Pseudomonas aeruginosa PA4639 – Lipoprotein [Q9HVF2]

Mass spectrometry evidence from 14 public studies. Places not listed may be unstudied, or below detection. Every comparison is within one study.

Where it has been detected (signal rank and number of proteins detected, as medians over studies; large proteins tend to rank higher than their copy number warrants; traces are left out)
cultured cells (Pseudomonas aeruginosa with Pseudomonas phage WCHPA-P1) — #240 of 3400 (1 study)
cultured cells — #240 of 2800 (10 studies, middle half 210 to 380)
intracellular in epithelial cells (Pseudomonas aeruginosa with Homo sapiens) — #350 of 4200 (1 study)
cultured cells (Pseudomonas aeruginosa with Pseudomonas phage phiKZ) — #360 of 3000 (2 studies, 200 to 510)

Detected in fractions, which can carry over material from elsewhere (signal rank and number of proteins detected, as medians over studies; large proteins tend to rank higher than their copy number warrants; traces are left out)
cultured cells, extracellular vesicles — #110 of 1500 (2 studies, 90 to 130)
cultured cells, membranes — #91 of 430 (1 study)

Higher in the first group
Pseudomonas aeruginosa clinical isolate LESB58 grown in cation-adjusted Mueller-Hinton broth; carbenicillin (4 h) vs untreated 4 h control: 2.4x (n=4)
Pseudomonas aeruginosa cultured in LB medium to early stationary phase; oxaborole-resistant mutant 5 vs wild type: 5x (n=4)
Pseudomonas aeruginosa cultured in LB medium to early stationary phase; oxaborole-resistant mutant 7 vs wild type: 4.5x (n=4)
Pseudomonas aeruginosa cultured in LB medium to early stationary phase; oxaborole-resistant mutant 10 vs wild type: 4.2x (n=4)
Pseudomonas aeruginosa cultured in LB medium to early stationary phase; oxaborole-resistant mutant 11 vs wild type: 4.6x (n=4)